**Rattus norvegicus Myzap (Myocardial zonula adherens protein)**

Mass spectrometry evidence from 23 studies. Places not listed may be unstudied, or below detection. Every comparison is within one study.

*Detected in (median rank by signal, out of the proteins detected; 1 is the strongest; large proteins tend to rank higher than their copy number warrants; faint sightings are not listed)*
  cardiomyocytes [#1000 of 4700 (2 studies, 660 to 1400)]
  heart ventricle [#780 of 2100 (1 study)]
  heart [#1100 of 4000 (11 studies, middle half 590 to 1300)]
  heart left ventricle [#1000 of 3400 (3 studies, 250 to 1600)]
  atrial cardiomyocytes [#1300 of 4400 (1 study)]
  lung [#1500 of 5100 (3 studies, 1300 to 2300)]
  right ventricle [#680 of 1000 (1 study)]
  primitive heart tube [#2300 of 7100 (1 study)]

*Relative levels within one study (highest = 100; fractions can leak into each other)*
  lung 100, testis 13

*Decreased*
  doxorubicin vs saline, in hearts of young Sprague-Dawley rats, males and females pooled: 1.6× (n=6)
  Tbx18 transduction vs GFP transduction, in neonatal rat ventricular myocytes in culture: 1.7× (n=5)

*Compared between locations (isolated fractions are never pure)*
  skeletal muscle vs heart, in Rattus norvegicus: quantified only in heart (n=8, technical repeats)